# Mus musculus Rcor1 (REST corepressor 1) [Q8CFE3]

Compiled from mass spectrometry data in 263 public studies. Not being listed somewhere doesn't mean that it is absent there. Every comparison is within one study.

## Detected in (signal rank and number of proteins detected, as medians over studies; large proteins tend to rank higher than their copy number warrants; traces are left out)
  preMegE bone marrow progenitors; rank 1200 of 4200 (1 study)
  B16-F10 cells; rank 1700 of 7400 (1 study)
  preCFU-E bone marrow progenitors; rank 1300 of 4400 (1 study)
  hematopoietic stem cells; rank 1400 of 5100 (2 studies, 740 to 2100)
  E0771 cells; rank 1600 of 6000 (1 study)
  MutuDC cells; rank 1700 of 6400 (1 study)
  hematopoietic progenitor cells; rank 1800 of 6600 (1 study)
  leukemia stem cells; rank 1700 of 6100 (2 studies, 1700 to 1800)
  blood progenitor cells; rank 2100 of 8300 (1 study)
  Th17 cells; rank 1800 of 6000 (1 study)
  lung fibroblasts; rank 1900 of 7100 (1 study)
  MH22a cells; rank 1800 of 6300 (1 study)
  colon epithelium (Mus musculus with Citrobacter rodentium); rank 1900 of 6300 (1 study)
  hepatoma cells; rank 2300 of 8600 (1 study)
  thymus; rank 2200 of 7800 (3 studies, 1900 to 3400)
  natural killer cells; rank 1700 of 4600 (1 study)
  spinal cord macrophages; rank 2300 of 8400 (1 study)
  mast cells; rank 2000 of 6600 (1 study)
  pre-B cells; rank 1400 of 3000 (2 studies, 1200 to 1600)
  cortical GFP-negative cells; rank 1700 of 4700 (1 study)
  LSK hematopoietic stem and progenitor cells; rank 1000 of 1500 (1 study)
  large intestine; rank 2300 of 7300 (1 study)
  LLC cells; rank 2000 of 5500 (1 study)
  Hoxb8-FL cells; rank 1400 of 2600 (1 study)
  spleen; rank 2400 of 7500 (9 studies, middle half 2300 to 4100)
  small intestine; rank 2200 of 6000 (2 studies, 1500 to 2900)
  bone marrow; rank 2500 of 7600 (2 studies, 2000 to 3000)
  lung adenocarcinoma cells; rank 2100 of 5500 (1 study)
  microglia; rank 2300 of 6300 (7 studies, 1600 to 4000)
  CD4+ T cells; rank 2400 of 7100 (7 studies, 1900 to 3300)
  spleen B cells; rank 2200 of 5900 (2 studies)
  Ba/F3 cells; rank 2100 of 4900 (3 studies, 2000 to 2400)
  T cells; rank 2500 of 6800 (2 studies, 2100 to 2800)
  lymph node T cells; rank 2500 of 7000 (1 study)
  CD8+ T cells; rank 2500 of 6700 (11 studies, middle half 2300 to 2800)
  lung tumor; rank 2100 of 4400 (1 study)
  bone marrow pro/pre-B cells; rank 2000 of 4200 (1 study)
  AML cells; rank 2400 of 5600 (1 study)
  lung neutrophils; rank 2000 of 4000 (2 studies, 1600 to 2400)
  mIMCD3 cells; rank 2400 of 5400 (1 study)
  ovary; rank 2700 of 6900 (2 studies, 2300 to 3100)
  forebrain excitatory neurons; rank 2200 of 4700 (1 study)
  lineage-negative bone marrow cells; rank 2100 of 4000 (1 study)
  J774A.1 cells; rank 2600 of 5900 (1 study)
  pelvis; rank 2600 of 6100 (1 study)
  peritoneal macrophages; rank 2800 of 6800 (1 study)
  intestinal epithelial cells; rank 2900 of 7300 (1 study)
  small intestine epithelium; rank 2300 of 4900 (1 study)
  activated B cells; rank 3000 of 7800 (2 studies, 2900 to 3000)
  neuroblastoma tumor; rank 3100 of 8200 (2 studies, 2100 to 4000)
  forearm bone; rank 2700 of 6400 (1 study)
  NIH-3T3 cells; rank 2800 of 6800 (2 studies, 1900 to 3700)
  immortalized macrophages; rank 2400 of 4900 (1 study)
  IMG microglial cells; rank 3000 of 7700 (2 studies, 3000 to 3100)
  liver sinusoidal endothelial cells; rank 2800 of 6500 (1 study)
  B cells; rank 2700 of 6000 (3 studies, 2100 to 3400)
  immortalized bone marrow-derived macrophages; rank 2500 of 5100 (3 studies, 2400 to 2800)
  bone marrow neutrophils; rank 2200 of 4000 (3 studies, 2100 to 2400)
  iKras PDAC cells; rank 2500 of 5100 (1 study)
  ML-1 cells; rank 2900 of 7000 (1 study)
  Paneth cells; rank 2400 of 4600 (1 study)
  blastocyst; rank 2600 of 5200 (2 studies, 2300 to 2800)
  naive CD8+ T cells; rank 2500 of 4700 (2 studies, 2300 to 2700)
  Hoxb8 progenitor cells; rank 2500 of 4800 (1 study)
  neural retina; rank 2800 of 6200 (2 studies, 2500 to 3200)
  anterior presomitic mesoderm; rank 3200 of 7500 (1 study)
  B16 cells; rank 2700 of 5600 (1 study)
  fibroblasts; rank 2900 of 6400 (2 studies, 2200 to 3600)
  MIN6 cells; rank 3300 of 8300 (1 study)
  BV-2 cells; rank 2900 of 6200 (3 studies, 1600 to 3500)
  femur; rank 2900 of 6200 (1 study)
  blood basophils; rank 2300 of 3700 (1 study)
  γδT17 cells; rank 2900 of 6100 (1 study)
  cardiac outflow tract; rank 3000 of 6200 (1 study)
  intestine; rank 3300 of 7800 (2 studies, 2900 to 3700)
  intestinal crypts; rank 2400 of 4100 (1 study)
  neocortex; rank 2700 of 5100 (1 study)
  Paneth cells (Mus musculus with Salmonella enterica); rank 2600 of 4600 (1 study)
  marginal zone B cells; rank 2600 of 4900 (1 study)
  splenic marginal zone B cells; rank 2700 of 4900 (1 study)
  T-cell blasts; rank 2400 of 4100 (1 study)
  somites; rank 3300 of 7500 (1 study)
  stomach; rank 3400 of 7700 (3 studies, 3200 to 3700)
  RAW264.7 cells; rank 2700 of 4900 (3 studies, 1300 to 3100)
  primary neurons; rank 3700 of 9200 (1 study)
  KP-1 cells; rank 2300 of 3600 (1 study)
  colon epithelial cells; rank 3200 of 6800 (3 studies, 2300 to 3300)
  posterior presomitic mesoderm; rank 3300 of 7400 (1 study)
  muscle stem cells; rank 3200 of 6900 (1 study)
  pancreatic cancer cells; rank 3300 of 7100 (1 study)
  retina; rank 3100 of 6100 (5 studies, 2800 to 4300)
  KPK cells; rank 2400 of 3700 (1 study)
  cytotoxic T cells; rank 3200 of 6600 (5 studies, 2200 to 3300)
  embryonic fibroblasts; rank 3300 of 6600 (14 studies, middle half 2600 to 3600)
  Neuro-2a cells; rank 3400 of 7200 (2 studies, 3200 to 3600)
  primary myoblasts; rank 2900 of 5000 (2 studies, 2200 to 3600)
  embryonic stem cells; rank 3100 of 5900 (14 studies, middle half 2800 to 3400)
  pancreatic epithelial cells; rank 3000 of 5400 (1 study)
  GT1-7 cells; rank 2600 of 4200 (1 study)
  pancreatic islets; rank 3500 of 7200 (4 studies, 3500 to 3800)
  round spermatids; rank 3400 of 7000 (1 study)
  MEF cells; rank 2900 of 5100 (1 study)
  activated splenocytes; rank 2900 of 5000 (1 study)
  Th2 cells; rank 3500 of 7200 (1 study)
  small cell lung cancer cells; rank 3100 of 5700 (1 study)
  paw skin; rank 3400 of 6900 (2 studies, 3400 to 3500)
  sublingual gland; rank 2600 of 3900 (1 study)
  macrophages; rank 3100 of 5500 (2 studies, 2600 to 3500)
  naive CD4+ T cells; rank 2800 of 4500 (1 study)
  morula; rank 2800 of 4300 (2 studies, 1900 to 3700)
  CLU177 cells; rank 2700 of 4100 (1 study)
  submandibular gland; rank 2700 of 3900 (1 study)
  Hoxb8-derived macrophages; rank 2800 of 4300 (1 study)
  BMA3.1A7 cells; rank 3200 of 5500 (1 study)
  pluripotent stem cells; rank 3600 of 7000 (1 study)
  splenic red pulp macrophages; rank 3500 of 6400 (1 study)
  skin fibroblasts; rank 3200 of 5400 (1 study)
  bone marrow-derived macrophages; rank 3500 of 6300 (5 studies, 2100 to 3900)
  preosteoclasts; rank 3300 of 5600 (1 study)
  cortical neurons; rank 3700 of 7000 (2 studies, 2500 to 4900)
  spinal cord neural stem cells; rank 3300 of 5400 (1 study)
  heart; rank 3600 of 6300 (2 studies, 2800 to 4400)
  colon; rank 4300 of 8800 (3 studies, 3300 to 4800)
  calvaria; rank 3100 of 4600 (1 study)
  bone marrow inflammatory monocytes; rank 3700 of 6700 (1 study)
  Hepa 1-6 cells; rank 3600 of 6100 (2 studies, 2200 to 5000)
  cultured microglia; rank 3900 of 7000 (1 study)
  blood myeloid cells; rank 3600 of 6000 (1 study)
  kidney; rank 4100 of 7800 (4 studies, 3100 to 6900)
  kidney glomerulus; rank 4400 of 8800 (1 study)
  C2C12 cells; rank 4000 of 7200 (1 study)
  podocytes; rank 4100 of 7400 (1 study)
  lung; rank 3900 of 6800 (10 studies, middle half 3400 to 4200)
  glomerulus; rank 4100 of 7400 (2 studies, 3900 to 4300)
  CGR8 cells; rank 3700 of 6000 (1 study)
  gonadal adipose tissue; rank 3900 of 6400 (1 study)
  cerebral cortex; rank 4000 of 6800 (1 study)
  bEnd.3 cells; rank 3700 of 5600 (1 study)
  glomeruli; rank 5000 of 9700 (1 study)
  astrocytes; rank 4200 of 6800 (2 studies, 3700 to 4700)
  embryo head; rank 4400 of 7400 (1 study)
  hypothalamus; rank 4100 of 6300 (1 study)
  cerebellum; rank 4300 of 6900 (1 study)
  subcutaneous white adipose tissue; rank 4100 of 6100 (1 study)
  liver; rank 4400 of 7200 (16 studies, middle half 3500 to 4800)
  spermatogonia; rank 4500 of 7300 (1 study)
  skeletal muscle; rank 4600 of 7500 (2 studies, 3800 to 5400)
  N9 microglia; rank 4200 of 6300 (1 study)
  head; rank 4000 of 5800 (1 study)
  adipose tissue; rank 4300 of 6500 (1 study)
  distal colon; rank 4200 of 6000 (1 study)
  ileum; rank 4300 of 6100 (1 study)
  tenocytes; rank 4300 of 6200 (1 study)
  brain endothelial cells; rank 4800 of 7200 (1 study)
  spinal cord stem cell cultures; rank 5000 of 7700 (1 study)
  striatum; rank 5300 of 8800 (1 study)
  brain; rank 5200 of 7600 (5 studies, 4300 to 5500)
  testis; rank 5800 of 8600 (3 studies, 5400 to 5900)

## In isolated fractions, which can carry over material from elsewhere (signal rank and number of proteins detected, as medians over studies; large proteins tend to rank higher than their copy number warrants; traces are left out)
  embryonic fibroblasts, chromatin gradient fraction 4; rank 470 of 1900 (1 study)
  C2C12 cells, nucleus; rank 850 of 5800 (1 study)
  liver, nucleus; rank 800 of 2800 (1 study)
  embryonic stem cells, chromatin; rank 2100 of 7900 (1 study)
  brain microvessels, microvascular fragments; rank 2300 of 9100 (1 study)

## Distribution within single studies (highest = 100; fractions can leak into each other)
  blastocyst 100, morula 50, 8-cell embryo 44, MII oocytes 23, down to late 2-cell embryo 18
  microglia 100, BV-2 cells 51, cultured microglia 28
  small intestine 100, bone marrow 72, large intestine 66, spleen 59, down to brain 21
  paw skin 100, dorsal root ganglion 32, dorsal spinal cord 22
  fractions of neural stem cells: nucleus 100, whole 31, cytosol 17
  fractions of 4T1 cells: small extracellular vesicles 100, large extracellular vesicles 85, 2800 g pellet 64, blebbisomes 40

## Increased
  8-cell embryo vs 4-cell embryo, in mouse oocytes and preimplantation embryos: 2x (n=3)
  day 3 vs day 0 of reprogramming, wild-type, in mouse embryonic fibroblasts and early iPSC colonies during reprogramming with Yamanaka factors: 1.9x (n=3)
  2iL to serum/LIF for 1 day vs 2iL, in mouse E14Tg2a embryonic stem cells: 1.6x (n=3)
  Foxn1 overexpression vs GFP control, both in hypoxia, in cultured mouse keratinocytes co-cultured with dermal fibroblasts: 1.8x
  day 3 vs day 1 after plating, Erk1 R84H, in NIH3T3 mouse fibroblast stable clones expressing human Erk1: 1.7x (n=3)
  zygotene vs leptotene spermatocytes, in sorted male germ cells from mouse testis: 3.9x (n=3)
  early pachytene vs zygotene spermatocytes, in sorted male germ cells from mouse testis: 2.6x (n=3)

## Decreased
  Compound 27 Elovl1 inhibitor (5 days) vs vehicle, in cytoplasmic fraction of bone marrow cells from INR leukemic mice co-cultured with bone marrow endothelial cells: 1.6x (n=3)
  Compound 27 Elovl1 inhibitor (7 days) vs vehicle, in membrane fraction of bone marrow cells from INR leukemic mice co-cultured with bone marrow endothelial cells: 2.1x (n=3)
  48 h of epiblast-like cell induction vs untreated, in mouse embryonic stem cells (E14TG2a) differentiated towards epiblast-like cells: 1.7x (n=4)
  72 h of epiblast-like cell induction vs untreated, in mouse embryonic stem cells (E14TG2a) differentiated towards epiblast-like cells: 1.6x (n=4)
  Pam3CSK4 priming then transfected Kdo2-lipid A vs untreated, in immortalized bone-marrow-derived macrophages from mice: 1.9x (n=3)
  4 weeks vs 1 week of age, in kidney of C57BL/6J mice: 1.7x (n=10)
  Cln3Δex7/8 homozygous vs control, at 12 months of age, in acutely isolated (CD11b MACS) microglia from mice: 1.5x (n=4)
  beta-cell Vps41 knockout vs floxed control, in pancreatic islets of female mice: 2.7x (n=3)

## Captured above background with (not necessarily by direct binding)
  anti-MYT1L pull-down vs IgG control, in heterozygous Myt1l mutant mice, in immunoprecipitates from brain hemispheres of newborn (P0) mice: quantified only in HET MYT1L IP (n=3)
  HDAC1-FLAG pull-down vs control pull-down, in anti-FLAG pull-downs from mouse embryonic fibroblasts: quantified only in HDAC1-FLAG (n=4)
  BirA*-LSD1 pull-down vs BirA*-NLS, before retinoic acid, in streptavidin pull-downs from mouse embryonic stem cells stably expressing BirA* fusion proteins: 510x (n=4)
  BirA*-LSD1 pull-down vs BirA*-NLS, retinoic acid for 24 h, in streptavidin pull-downs from mouse embryonic stem cells stably expressing BirA* fusion proteins: 570x (n=4)
  BirA*-LSD1 pull-down vs BirA*-NLS, retinoic acid for 66 h, in streptavidin pull-downs from mouse embryonic stem cells stably expressing BirA* fusion proteins: 300x (n=4)
  wild-type HDAC1-Flag pull-down vs no-rescue control pull-down, in anti-FLAG pull-downs from Hdac1/2 double-knockout mouse embryonic stem cells: quantified only in HDAC1 WT (n=4)
  KLF5 antibody pull-down vs IgG control, in anti-KLF5 and control IgG immunoprecipitations from mouse trophoblast stem cells: quantified only in TSC KLF5 (n=3)

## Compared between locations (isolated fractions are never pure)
  GFP-positive interneurons vs GFP-negative cells, both sham, in Mus musculus: 2x higher (n=6)
  nucleus vs whole cell input, in mouse neural stem cells: 3.2x higher (n=4)
  nucleus vs cytosol, in mouse neural stem cells: 5.9x higher (n=4)
  thymus vs spleen, in Mus musculus: 2.3x higher (n=3)

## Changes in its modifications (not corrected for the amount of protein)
  S121 phosphorylation (Q8CFE3): HBSS starvation (1 h) vs fed DMEM, in ULK1-re-expressing cells, in ULK1/ULK2 double knockout mouse embryonic fibroblasts: 1.6x higher (n=5)
  S254 phosphorylation (Q8CFE3): chronic insulin vs untreated, both insulin-stimulated, in mouse 3T3-L1 adipocytes differentiated in culture: 1.7x higher (n=4)
  S254 phosphorylation (Q8CFE3): EPO vs untreated, wild-type JAK2, in mouse Ba/F3 pro-B cells expressing JAK2: 1.5x higher (n=4)
  S254 phosphorylation (Q8CFE3): 72 h of epiblast-like cell induction vs untreated, in mouse embryonic stem cells (E14TG2a) differentiated towards epiblast-like cells: 2.1x lower (n=4)
  S254 phosphorylation (Q8CFE3): day 3 vs day 1 after plating, Erk1 R84H, in mouse NIH3T3 cell clones stably expressing human Erk1: 2.1x higher (n=3)
  S454 phosphorylation (Q8CFE3): day 3 vs day 1 after plating, Erk1 R84H, in mouse NIH3T3 cell clones stably expressing human Erk1: 3.2x higher (n=3)